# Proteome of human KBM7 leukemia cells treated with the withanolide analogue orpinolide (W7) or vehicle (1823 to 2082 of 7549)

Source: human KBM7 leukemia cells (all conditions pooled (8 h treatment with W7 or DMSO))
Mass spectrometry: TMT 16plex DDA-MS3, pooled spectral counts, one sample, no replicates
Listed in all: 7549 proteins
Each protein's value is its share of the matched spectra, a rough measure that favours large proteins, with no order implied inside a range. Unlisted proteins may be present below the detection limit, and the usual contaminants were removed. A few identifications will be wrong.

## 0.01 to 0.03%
AASS [Q9UDR5]; AATF [Q9NY61]; ABHD10 [Q9NUJ1]; ACOT9 [Q9Y305]; ALDH16A1 [Q8IZ83]; ALDH5A1 [P51649]; ALDH6A1 [Q02252]; AMOTL1 [Q8IY63]; ANXA4 [P09525]; AP3M1 [Q9Y2T2]; APBB1IP [Q7Z5R6]; ARFGAP3 [Q9NP61].
ARHGEF10 [O15013]; ARID3B [Q8IVW6]; ARPC4 [P59998]; ASPH [Q12797]; ATAD2B [Q9ULI0]; ATR [Q13535]; BARGIN [Q6ZT62]; BAX [Q07812]; BCAS1 [O75363]; BCOR [Q6W2J9]; BRD8 [Q9H0E9]; BUB1 [O43683].
BUD13 [Q9BRD0]; CAPNS1 [P04632]; CARM1 [Q86X55]; CASP4 [P49662]; CCDC86 [Q9H6F5]; CCDC88B [A6NC98]; CD2BP2 [O95400]; CENPC [Q03188]; CEP128 [Q6ZU80]; CGGBP1 [Q9UFW8]; CHD2 [O14647]; CIAO1 [O76071].
CISD2 [Q8N5K1]; CLGN [O14967]; CLIC4 [Q9Y696]; CLPP [Q16740]; CLPTM1 [O96005]; CLSPN [Q9HAW4]; CMTR1 [Q8N1G2]; CNOT10 [Q9H9A5]; CNP [P09543]; COIL [P38432]; COMT [P21964]; COPE [O14579].
COPG2 [Q9UBF2]; COPS2 [P61201]; COPS4 [Q9BT78]; CPSF3 [Q9UKF6]; CRNKL1 [Q9BZJ0]; CTNNA1 [P35221]; CYCS [P99999]; DCK [P27707]; DCTN2 [Q13561]; DCTPP1 [Q9H773]; DDX41 [Q9UJV9]; DDX47 [Q9H0S4].
DDX60 [Q8IY21]; DENND3 [A2RUS2]; DENND4A [Q7Z401]; DENND4C [Q5VZ89]; DFFA [O00273]; DHX37 [Q8IY37]; DHX8 [Q14562]; DIAPH3 [Q9NSV4]; DNAAF5 [Q86Y56]; DNAJB1 [P25685]; DNAJC8 [O75937]; DOCK5 [Q9H7D0].
DOCK6 [Q96HP0]; DPP7 [Q9UHL4]; DRG1 [Q9Y295]; EDC3 [Q96F86]; EED [O75530]; EIF1 [P41567]; EIF1AX [P47813]; EIF2AK2 [P19525]; EIF3M [Q7L2H7]; ELMO2 [Q96JJ3]; ELOA [Q14241]; ELOC [Q15369].
EMD [P50402]; EPS8 [Q12929]; EXOC4 [Q96A65]; EXOC7 [Q9UPT5]; EXOSC7 [Q15024]; EZH2 [Q15910]; FAF1 [Q9UNN5]; FAM169A [Q9Y6X4]; FLI1 [Q01543]; FNBP4 [Q8N3X1]; GALK2 [Q01415]; GATAD2B [Q8WXI9].
GEMIN4 [P57678]; GFM1 [Q96RP9]; GLRX3 [O76003]; GLYR1 [Q49A26]; GMFG [O60234]; GOLGA5 [Q8TBA6]; GOLM1 [Q8NBJ4]; H2BC18 [Q5QNW6]; HEATR5B [Q9P2D3]; HEXA [P06865]; HIRIP3 [Q9BW71]; HMGA1 [P17096].
HSPA14 [Q0VDF9]; ICAM3 [P32942]; IDH3G [P51553]; IKBKG [Q9Y6K9]; IKZF1 [Q13422]; IPO11 [Q9UI26]; IQGAP3 [Q86VI3]; KAT6A [Q92794]; KATNA1 [O75449]; KIF22 [Q14807]; KLC4 [Q9NSK0]; KMT2C [Q8NEZ4].
KPNA6 [O60684]; LAMP2 [P13473]; LARP4 [Q71RC2]; LRCH3 [Q96II8]; LSM14A [Q8ND56]; M6PR [P20645]; MADD [Q8WXG6]; MAK16 [Q9BXY0]; MAP7D1 [Q3KQU3]; MAP7D3 [Q8IWC1]; MAPRE2 [Q15555]; MARK2 [Q7KZI7].
MAT2B [Q9NZL9]; MESD [Q14696]; METTL16 [Q86W50]; MIB1 [Q86YT6]; MORF4L1 [Q9UBU8]; MRPL1 [Q9BYD6]; MRPL11 [Q9Y3B7]; MT-CO2 [P00403]; MYO5A [Q9Y4I1]; N4BP2 [Q86UW6]; NAA25 [Q14CX7]; NCOA2 [Q15596].
NCOR2 [Q9Y618]; NDUFB10 [O96000]; NDUFV1 [P49821]; NFXL1 [Q6ZNB6]; NIFK [Q9BYG3]; NMD3 [Q96D46]; NPAT [Q14207]; NPLOC4 [Q8TAT6]; NUP85 [Q9BW27]; OGFOD1 [Q8N543]; OS9 [Q13438]; PAIP1 [Q9H074].
PBK [Q96KB5]; PDAP1 [Q13442]; PDCD10 [Q9BUL8]; PDCD4 [Q53EL6]; PDLIM5 [Q96HC4]; PEPD [P12955]; PFDN2 [Q9UHV9]; PGM2L1 [Q6PCE3]; PHIP [Q8WWQ0]; PIEZO1 [Q92508]; PIK3R4 [Q99570]; PIN1 [Q13526].
PITHD1 [Q9GZP4]; POGLUT2 [Q6UW63]; POLD3 [Q15054]; POLG [P54098]; POLR2C [P19387]; PPID [Q08752]; PPIL1 [Q9Y3C6]; PPP1R18 [Q6NYC8]; PPP2R1B [P30154]; PPP6C [O00743]; PRC1 [O43663]; PSMA5 [P28066].
PSMB7 [Q99436]; PSMD14 [O00487]; PSMD7 [P51665]; PSMD8 [P48556]; QKI [Q96PU8]; RACGAP1 [Q9H0H5]; RAI14 [Q9P0K7]; RASSF2 [P50749]; RBM12B [Q8IXT5]; RBM19 [Q9Y4C8]; RBM5 [P52756]; RCOR1 [Q9UKL0].
RIOK2 [Q9BVS4]; RPAP1 [Q9BWH6]; RPS24 [P62847]; RPS6KA1 [Q15418]; RRM2 [P31350]; RRS1 [Q15050]; RSBN1L [Q6PCB5]; SAMD9 [Q5K651]; SAMM50 [Q9Y512]; SBDS [Q9Y3A5]; SDCBP [O00560]; SEC22B [O75396].
SIRT1 [Q96EB6]; SKIC2 [Q15477]; SKIC3 [Q6PGP7]; SLC30A1 [Q9Y6M5]; SLC38A10 [Q9HBR0]; SLC4A1AP [Q9BWU0]; SMAD2 [Q15796]; SMARCAD1 [Q9H4L7]; SMARCB1 [Q12824]; SMG6 [Q86US8]; SNRPF [P62306]; SNX27 [Q96L92].
SP100 [P23497]; SPAST [Q9UBP0]; SPECC1L [Q69YQ0]; SRBD1 [Q8N5C6]; SRI [P30626]; SRSF7 [Q16629]; SUPV3L1 [Q8IYB8]; SUZ12 [Q15022]; TBC1D4 [O60343]; TBC1D9B [Q66K14]; TBL2 [Q9Y4P3]; TCF25 [Q9BQ70].
THOC5 [Q13769]; THYN1 [Q9P016]; TIMELESS [Q9UNS1]; TIMM50 [Q3ZCQ8]; TLE3 [Q04726]; TM9SF3 [Q9HD45]; TM9SF4 [Q92544]; TMEM33 [P57088]; TMEM43 [Q9BTV4]; TPD52 [P55327]; TRA2B [P62995]; TRAM1 [Q15629].
TRIO [O75962]; TTC4 [O95801]; TXLNG [Q9NUQ3]; UAP1 [Q16222]; UBXN7 [O94888]; UIMC1 [Q96RL1]; URB2 [Q14146]; USP19 [O94966]; USP4 [Q13107]; VAV1 [P15498]; VPS18 [Q9P253]; WDR48 [Q8TAF3].
WDR70 [Q9NW82]; WIPF1 [O43516]; WWC3 [Q9ULE0]; ZC3H7A [Q8IWR0]; ZMYM2 [Q9UBW7]; ZNF318 [Q5VUA4]; ZNF512 [Q96ME7]; ZW10 [O43264].